Title: ARFIP1 – Arfaptin-1, Homo sapiens (entries 1 to 282 of 846)

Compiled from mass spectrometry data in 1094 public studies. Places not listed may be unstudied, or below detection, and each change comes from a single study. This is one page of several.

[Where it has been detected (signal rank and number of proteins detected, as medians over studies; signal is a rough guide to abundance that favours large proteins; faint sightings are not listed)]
- mammary xenograft tumor (Homo sapiens with Mus musculus) [#350 of 8100 (1 study)]
- BT-20 cells [#490 of 6000 (2 studies, 390 to 590)]
- Flp-In 293 cells [#580 of 7700 (1 study)]
- MAST109 cells [#620 of 8700 (1 study)]
- Mast97 cells [#660 of 8700 (1 study)]
- platelets [#490 of 3500 (3 studies, 480 to 1900)]
- colon goblet cells [#680 of 6800 (1 study)]
- KCNR cells [#820 of 8700 (1 study)]
- colorectal adenoma [#650 of 5200 (2 studies, 590 to 700)]
- differentiated neurons [#590 of 3200 (1 study)]
- naive pluripotent stem cells [#700 of 4300 (1 study)]
- transplanted colon organoids [#760 of 4700 (1 study)]
- pancreatic cancer cell lines [#670 of 3500 (1 study)]
- thoracic aorta [#960 of 6800 (1 study)]
- H441 cells [#1000 of 7600 (3 studies, 670 to 1800)]
- bronchial epithelial cells (Homo sapiens with Severe acute respiratory syndrome-related coronavirus) [#880 of 5400 (1 study)]
- SNU-C5 cells (Homo sapiens with Escherichia coli) [#1200 of 9100 (1 study)]
- testis [#790 of 3900 (2 studies, 710 to 880)]
- bronchial epithelial cells (Homo sapiens with Severe acute respiratory syndrome coronavirus 2) [#950 of 5400 (1 study)]
- SNU-C5 cells [#1200 of 8000 (1 study)]
- pericytes (Homo sapiens with Human immunodeficiency virus 1 with Severe acute respiratory syndrome coronavirus 2) [#1100 of 6500 (1 study)]
- colorectal cancer organoids [#1100 of 6200 (3 studies, 660 to 1500)]
- middle temporal gyrus [#770 of 3200 (1 study)]
- osteoblasts [#1100 of 7100 (1 study)]
- OVCAR-3 cells [#1200 of 7300 (3 studies, 900 to 3300)]
- articular chondrocytes [#1200 of 7200 (1 study)]
- MCF7 and T47D cells [#1200 of 7400 (1 study)]
- neuroepithelial stem cells [#780 of 3200 (1 study)]
- gingival fibroblasts (Homo sapiens with Human alphaherpesvirus 1) [#1000 of 5200 (1 study)]
- HCT-15 cells [#1100 of 5900 (2 studies, 500 to 1600)]
- EBC-1 cells [#980 of 5000 (2 studies, 660 to 1300)]
- microglia [#1200 of 7200 (1 study)]
- prostate cancer organoids [#1200 of 7100 (1 study)]
- MFM223 and MDA-MB-231 cells [#1200 of 6900 (1 study)]
- glomeruli [#840 of 3400 (2 studies, 380 to 1300)]
- LS180 cells [#1500 of 11000 (1 study)]
- intestinal epithelial cell monolayers [#1100 of 5500 (1 study)]
- pericytes (Homo sapiens with Severe acute respiratory syndrome coronavirus 2) [#1200 of 6500 (1 study)]
- patient-derived tumoroids [#1200 of 6600 (1 study)]
- sensorimotor cortex [#860 of 3200 (1 study)]
- GSC456 glioblastoma stem cells [#1300 of 7000 (1 study)]
- stem cell-derived cerebral organoids [#1100 of 5600 (1 study)]
- mesenchymal stem cells [#1200 of 6300 (3 studies, 1000 to 1500)]
- motor cortex [#850 of 3000 (1 study)]
- CHME3 cells [#950 of 3800 (1 study)]
- BT-474 cells [#1200 of 5800 (4 studies, 900 to 1800)]
- HCCLM3 cells [#1200 of 5800 (1 study)]
- JeKo-1 cells [#1200 of 5500 (1 study)]
- HCC1937 cells [#1000 of 4100 (1 study)]
- HT-29 cells [#1400 of 7500 (5 studies, 1100 to 2500)]
- TT cells [#1400 of 8100 (1 study)]
- enteroids [#1300 of 6300 (1 study)]
- SK-MEL-28 cells [#1700 of 11000 (1 study)]
- BT40 cells [#1100 of 4600 (1 study)]
- lymphoma cell lines [#1600 of 9100 (1 study)]
- skin-derived mast cells [#1000 of 4100 (1 study)]
- SU.86.86 cells [#1500 of 7900 (1 study)]
- Calu-3 cells (Homo sapiens with Severe acute respiratory syndrome coronavirus 2) [#1400 of 7400 (4 studies, 1200 to 1800)]
- ovarian clear cell carcinoma cells [#1300 of 6100 (1 study)]
- AGS cells [#1200 of 5300 (3 studies, 1100 to 1600)]
- QH cells [#1000 of 3500 (1 study)]
- urinary bladder [#670 of 1600 (1 study)]
- N/TERT keratinocytes [#1200 of 4700 (1 study)]
- trophoblast stem cells [#1200 of 5200 (2 studies, 880 to 1600)]
- small intestine epithelium [#510 of 890 (1 study)]
- HEK293A cells [#1100 of 4400 (1 study)]
- skin organoid epidermis [#1500 of 7100 (1 study)]
- exocrine pancreas [#1300 of 5800 (2 studies, 1100 to 1500)]
- jejunal enteroids [#1400 of 6700 (1 study)]
- pancreatic neuroendocrine neoplasm [#1500 of 7000 (1 study)]
- chorionic villus [#460 of 680 (1 study)]
- LS1034 cells [#1600 of 7900 (1 study)]
- KM12L4a cells [#1300 of 5600 (1 study)]
- bone marrow stromal stem cells [#1100 of 3700 (1 study)]
- HFFF-TERT fibroblasts (Homo sapiens with human cytomegalovirus) [#1300 of 5800 (1 study)]
- lung tumor [#1200 of 4700 (5 studies, 970 to 2400)]
- pancreatic tumor epithelium [#1000 of 3200 (1 study)]
- colon [#1200 of 4400 (7 studies, 480 to 1700)]
- GP2d cells [#1400 of 6200 (1 study)]
- fibroblasts (Homo sapiens with human cytomegalovirus) [#1400 of 6600 (1 study)]
- iPSC-derived microglia [#1400 of 6500 (3 studies, 1200 to 1500)]
- trophectoderm-like cells [#1700 of 8600 (1 study)]
- cultured cancer cells [#1600 of 8300 (1 study)]
- BeWo b30 cells [#1100 of 4000 (1 study)]
- hESC-derived organoids [#1500 of 7200 (1 study)]
- breast tumor [#1200 of 4100 (7 studies, 800 to 1700)]
- NBL-S cells [#1100 of 3900 (1 study)]
- cancer-associated fibroblasts [#1500 of 6700 (2 studies, 1200 to 1800)]
- SCC61 cells [#1000 of 3300 (1 study)]
- pancreatic islets [#1200 of 4700 (3 studies, 760 to 3000)]
- intestinal organoid monolayers (Homo sapiens with microbial community) [#1500 of 6300 (1 study)]
- BT-549 cells [#1500 of 7000 (3 studies, 770 to 2500)]
- colon organoids [#1100 of 3300 (3 studies, 1100 to 1500)]
- dental pulp stem cells [#1200 of 4400 (1 study)]
- HEK293 Flp-In cells [#1700 of 8400 (1 study)]
- rectal cancer [#1200 of 4000 (1 study)]
- CHP-212 cells [#820 of 1900 (1 study)]
- tumor interstitial fluid [#890 of 2200 (1 study)]
- NB1 cells [#1700 of 8300 (2 studies, 1600 to 1800)]
- 1321N1 cells [#2000 of 11000 (1 study)]
- fibroblasts (Homo sapiens with Murine respirovirus) [#1600 of 7300 (1 study)]
- A549-hACE2 cells (Homo sapiens with Severe acute respiratory syndrome coronavirus 2) [#1500 of 6700 (1 study)]
- melanoma tumor [#980 of 2700 (1 study)]
- A549-hACE2 cells [#1500 of 6700 (1 study)]
- NLF cells [#1100 of 3600 (1 study)]
- MD55A3 cells [#1700 of 7700 (1 study)]
- mesangial cells [#1600 of 6800 (1 study)]
- giant cell tumor of bone cells [#1600 of 7000 (1 study)]
- nasal epithelium ALI culture [#1300 of 4300 (1 study)]
- SW620 cells [#1500 of 6500 (5 studies, 1200 to 1700)]
- 293T cells (Homo sapiens with Severe acute respiratory syndrome coronavirus 2) [#1700 of 7600 (1 study)]
- pericytes [#1500 of 6500 (1 study)]
- nasal epithelium ALI culture (Homo sapiens with Severe acute respiratory syndrome coronavirus 2) [#1300 of 4300 (1 study)]
- kidney tubular epithelial cells [#1900 of 9200 (1 study)]
- MDA-MB-415 cells [#1200 of 4000 (1 study)]
- MKN45 cells [#960 of 2400 (1 study)]
- SNU-423 cells [#1600 of 6600 (1 study)]
- KM12SM cells [#1600 of 6700 (1 study)]
- liver metastasis [#1600 of 7000 (1 study)]
- U-87 MG cells [#1700 of 7400 (3 studies, 910 to 3000)]
- bone marrow plasma cells [#1400 of 4900 (2 studies)]
- bronchial epithelial cells [#1200 of 3700 (3 studies, 1000 to 1500)]
- LNCaP cells [#1500 of 6000 (7 studies, 1100 to 2700)]
- jejunal enterocytes [#1600 of 6200 (1 study)]
- HFF-1 cells (Homo sapiens with Monkeypox virus) [#1100 of 3000 (1 study)]
- stratum corneum [#1200 of 3500 (1 study)]
- Merkel cell carcinoma xenograft tumor (Homo sapiens with Mus musculus) [#2000 of 11000 (1 study)]
- MelJuSo cells [#1600 of 6700 (1 study)]
- colorectal tumor [#1400 of 5100 (4 studies, 1100 to 1900)]
- induced pluripotent stem cells [#1700 of 7200 (19 studies, middle half 1200 to 2000)]
- hTERT RPE-1 cells [#1700 of 7100 (3 studies, 1500 to 2600)]
- 1BR3-hTERT cells [#1700 of 7400 (1 study)]
- HPAF-II cells [#1000 of 2700 (3 studies, 880 to 1300)]
- organotypic epidermis [#1600 of 6700 (1 study)]
- endometrial organoids [#660 of 1100 (1 study)]
- OE19 cells [#1200 of 3200 (1 study)]
- epidermis of skin equivalent [#1200 of 3700 (1 study)]
- HBEC3-KT cells [#1400 of 4600 (1 study)]
- jejunal mucosa [#1600 of 6400 (1 study)]
- colon mucosa [#1200 of 3700 (4 studies, 1100 to 1300)]
- Calu-3 cells [#1800 of 7400 (2 studies, 1300 to 2200)]
- SK-N-SH cells (Homo sapiens with Severe acute respiratory syndrome coronavirus 2) [#1400 of 4600 (1 study)]
- Ewing sarcoma cells [#1800 of 7300 (1 study)]
- HEK293T cells (Homo sapiens with Severe acute respiratory syndrome coronavirus 2) [#1500 of 5200 (1 study)]
- Huh7 cells (Homo sapiens with SARS coronavirus) [#1700 of 6500 (1 study)]
- 143B cells [#1400 of 4500 (1 study)]
- LNCaP AI cells [#1700 of 6700 (1 study)]
- iPSC-derived astrocytes (Homo sapiens with JC polyomavirus) [#1800 of 7600 (1 study)]
- HGEK-16 gingival keratinocytes (Homo sapiens with Aggregatibacter aphrophilus) [#1200 of 3300 (1 study)]
- foreskin fibroblasts [#1500 of 4900 (2 studies, 1300 to 1600)]
- LM2 cells [#1800 of 7400 (1 study)]
- HFF-1 cells [#1400 of 4700 (4 studies, 1200 to 1900)]
- SNU-387 cells [#1700 of 6300 (2 studies, 1500 to 1900)]
- peripheral blood mononuclear cells [#1600 of 5900 (5 studies, 1500 to 2200)]
- myoblasts [#1200 of 3400 (1 study)]
- telencephalic organoids [#1600 of 5900 (1 study)]
- HCA2 fibroblasts [#930 of 2000 (1 study)]
- Caco-2 cells (Homo sapiens with Severe acute respiratory syndrome coronavirus 2) [#1500 of 5100 (4 studies, 920 to 1700)]
- Ramos cells [#1600 of 5500 (4 studies, 1500 to 1700)]
- tumor [#1700 of 6200 (1 study)]
- OECM-1 cells [#1700 of 6700 (1 study)]
- glioblastoma stem cells [#1200 of 3400 (1 study)]
- ARPE-19 cells [#1700 of 6600 (2 studies, 1700 to 1800)]
- HGEK-16 gingival keratinocytes (Homo sapiens with Aggregatibacter aphrophilus with Aggregatibacter actinomycetemcomitans) [#1200 of 3300 (1 study)]
- pancreatic duct-like organoids [#1500 of 5200 (2 studies, 1300 to 1800)]
- HaCaT cells [#1800 of 7100 (4 studies, 1500 to 2200)]
- myoblasts (Homo sapiens with Zika virus) [#1200 of 3300 (1 study)]
- embryonic stem cells [#1800 of 7200 (5 studies, 1300 to 2100)]
- pancreatic tumor [#1500 of 5100 (4 studies, 940 to 1700)]
- HK-2 cells (Homo sapiens with Severe acute respiratory syndrome coronavirus 2) [#1400 of 4300 (1 study)]
- HaCaT cells (Homo sapiens with Human alphaherpesvirus 1) [#1600 of 5800 (1 study)]
- EGI-1 cells [#1600 of 5800 (1 study)]
- honeycomb cyst airway [#1300 of 3500 (1 study)]
- HFFF2 cells [#1800 of 6700 (1 study)]
- skin fibroblasts [#1400 of 4100 (9 studies, middle half 1200 to 1600)]
- HGEK-16 gingival keratinocytes (Homo sapiens with Aggregatibacter actinomycetemcomitans) [#1200 of 3300 (1 study)]
- spleen [#1200 of 3200 (1 study)]
- meibomian gland carcinoma cells [#1300 of 3800 (1 study)]
- Caco-2 cells [#1500 of 4900 (6 studies, 960 to 2800)]
- PSN1 cells [#2100 of 8900 (1 study)]
- hepatocyte-like cells [#1200 of 3300 (1 study)]
- Huh7 cells (Homo sapiens with Severe acute respiratory syndrome coronavirus 2) [#1700 of 5900 (2 studies, 1200 to 2100)]
- osteosarcoma cells [#1800 of 7100 (1 study)]
- embryoid bodies [#1900 of 7200 (1 study)]
- NCI-H292 cells [#990 of 2000 (1 study)]
- HCT116 cells [#1600 of 5400 (32 studies, middle half 1400 to 1700)]
- HFFF2 cells (Homo sapiens with Human betaherpesvirus 5) [#1800 of 6800 (1 study)]
- Capan-2 cells [#1100 of 2400 (3 studies, 1000 to 1200)]
- Tig120 fibroblasts [#1300 of 3500 (1 study)]
- WM239A cells [#1900 of 7200 (1 study)]
- low-grade serous ovarian carcinoma cell lines [#1600 of 5500 (1 study)]
- SCC13 cells [#1500 of 4400 (1 study)]
- Huh7 cells [#1900 of 7400 (9 studies, middle half 1800 to 2200)]
- HD-MB03 cells [#1500 of 4300 (2 studies, 1300 to 1700)]
- occipital cortex [#1400 of 3800 (1 study)]
- trophectoderm stem cells [#1200 of 3000 (1 study)]
- prostate [#1500 of 4700 (2 studies, 1300 to 1700)]
- VCaP cells [#1800 of 6300 (2 studies, 1300 to 2200)]
- T24 cells [#2000 of 7700 (2 studies, 1300 to 2600)]
- parietal cortex [#1400 of 3700 (1 study)]
- esophagus [#1300 of 3400 (5 studies, 840 to 1500)]
- SW480 cells [#1800 of 6700 (8 studies, middle half 1700 to 2300)]
- MCF10A cells [#1700 of 6000 (8 studies, middle half 1500 to 2200)]
- pancreas [#1700 of 5400 (4 studies, 1100 to 2200)]
- ovarian tumor [#1900 of 7300 (3 studies, 1600 to 2400)]
- ileal surface epithelium [#730 of 1100 (1 study)]
- ileum [#1300 of 3500 (1 study)]
- fibroblasts [#1900 of 6800 (5 studies, 1600 to 3600)]
- MDA-MB-468 cells [#1700 of 5600 (5 studies, 1500 to 2500)]
- AC16 cells (Homo sapiens with Severe acute respiratory syndrome coronavirus 2) [#1500 of 4400 (1 study)]
- BJ-5ta cells [#1800 of 6400 (1 study)]
- DLD-1 cells [#1500 of 4200 (8 studies, middle half 1400 to 1600)]
- HFFF-TERT fibroblasts (Homo sapiens with Vaccinia virus) [#1900 of 6900 (2 studies)]
- MDA-MB-231 cells [#1600 of 4700 (33 studies, middle half 1300 to 1800)]
- AML cells [#1800 of 6000 (3 studies, 1600 to 3700)]
- hepatic progenitor cells [#1300 of 3400 (1 study)]
- SaOS-2 cells [#1700 of 5400 (2 studies, 1500 to 1900)]
- MEL202 R625G-DEG cells [#2000 of 7900 (1 study)]
- A549 cells (Homo sapiens with Human adenovirus C serotype 5) [#1700 of 5600 (1 study)]
- neural stem cells [#2100 of 8400 (2 studies, 1800 to 2400)]
- HAP1 cells [#1900 of 7100 (10 studies, middle half 1900 to 2600)]
- H9 embryonic stem cells [#1600 of 4600 (1 study)]
- HGEK-16 gingival keratinocytes [#1300 of 3100 (1 study)]
- Huh7 cells (Homo sapiens with MERS coronavirus) [#1900 of 6900 (1 study)]
- iPSC-derived cardiomyocyte differentiation culture [#1500 of 4400 (1 study)]
- CFPAC-1 cells [#1100 of 2200 (2 studies, 960 to 1200)]
- dermal fibroblasts [#1700 of 5300 (8 studies, middle half 1500 to 1700)]
- U251 cells [#1700 of 5400 (3 studies, 1700 to 2900)]
- NCI-H1568 cells [#2000 of 7200 (1 study)]
- coronary artery smooth muscle cells [#1400 of 3600 (2 studies, 1300 to 1400)]
- adrenal gland [#1900 of 6900 (2 studies, 1800 to 2100)]
- urothelial tumor cells [#1400 of 3700 (1 study)]
- NUGC-4 cells [#1100 of 2300 (1 study)]
- pluripotent stem cells [#1800 of 5600 (1 study)]
- HFFF-TERT fibroblasts [#1900 of 6900 (2 studies, 1800 to 2000)]
- dermal lymphatic endothelial cells [#1600 of 4600 (1 study)]
- pancreatic ductal adenocarcinoma xenograft (Homo sapiens with Mus musculus) [#1200 of 2800 (1 study)]
- SK-MEL-2 cells [#1900 of 6600 (1 study)]
- head and neck squamous cell carcinoma tumor [#2200 of 9200 (1 study)]
- stem cell-derived islets [#1600 of 4700 (1 study)]
- Jurkat cells [#1900 of 6500 (14 studies, middle half 1800 to 2400)]
- bone marrow mesenchymal stem cells [#1800 of 5500 (2 studies, 1200 to 2300)]
- CD34+ hematopoietic stem/progenitor cells [#2000 of 7000 (1 study)]
- H4 cells [#1700 of 5100 (1 study)]
- cervical squamous cell carcinoma cells [#1900 of 6300 (1 study)]
- Hep3B2.1-7 cells [#1900 of 6600 (1 study)]
- HPAC cells [#1200 of 2400 (3 studies, 1000 to 1500)]
- HFFF-TERT fibroblasts (Homo sapiens with Human betaherpesvirus 5) [#2000 of 7000 (2 studies, 1100 to 2900)]
- MRC-5 cells (Homo sapiens with Simian adenovirus Y25 with Severe acute respiratory syndrome coronavirus 2) [#1800 of 5900 (1 study)]
- kidney tubulointerstitium [#2000 of 6800 (1 study)]
- A549 cells [#1900 of 6300 (26 studies, middle half 1600 to 2200)]
- HFF-1 cells (Homo sapiens with Human betaherpesvirus 5) [#1700 of 5100 (1 study)]
- duodenum [#880 of 1300 (2 studies, 770 to 1000)]
- granulosa cells [#1500 of 4000 (4 studies, 1400 to 1700)]
- HT-1080 cells [#1700 of 5000 (5 studies, 950 to 2300)]
- lung airway cells [#940 of 1500 (1 study)]
- A549 cells (Homo sapiens with Simian adenovirus Y25 with Severe acute respiratory syndrome coronavirus 2) [#1900 of 6400 (1 study)]
- alveolar type 2 epithelial cells [#1200 of 2600 (1 study)]
- SH-SY5Y cells [#2100 of 7500 (13 studies, middle half 1400 to 2600)]
- 22Rv1 cells [#1700 of 5100 (7 studies, 1300 to 2900)]
- lung [#1700 of 4700 (7 studies, 1200 to 4200)]
- umbilical vein endothelial cells [#1800 of 5600 (4 studies, 1700 to 2300)]
- OV81.2 cells [#2100 of 7200 (1 study)]
- urothelial tumoroids [#1500 of 3800 (1 study)]
- small airway [#1300 of 2600 (1 study)]
- ascending colon [#1200 of 2300 (1 study)]
- HUVEC [#2000 of 6500 (5 studies, 1300 to 3400)]
- Ishikawa cells [#1800 of 5400 (2 studies, 1300 to 2300)]
- ACHN cells [#1400 of 3400 (1 study)]
- LPS141 cells [#2000 of 6600 (1 study)]
- KM12C cells [#2000 of 6800 (1 study)]
- SW48 cells [#1400 of 3400 (1 study)]
- glioblastoma cells [#1800 of 5000 (6 studies, 1100 to 2200)]
- A549 cells (Homo sapiens with Severe acute respiratory syndrome coronavirus 2) [#1600 of 4100 (4 studies, 1400 to 2100)]
- colon cancer cells [#2000 of 6100 (1 study)]
- SK-N-BE(2)-C cells [#1700 of 4700 (1 study)]
- MCF-7 cells [#1700 of 4600 (30 studies, middle half 1200 to 2000)]
- OKF6/TERT1 cells [#1600 of 4100 (1 study)]
- exocrine pancreas parenchyma [#1900 of 5900 (1 study)]
- neural progenitor cells [#2000 of 6500 (4 studies, 770 to 3900)]
- HPNE cells [#1800 of 4900 (1 study)]
- MRC-5 cells [#1700 of 4700 (2 studies, 1600 to 1900)]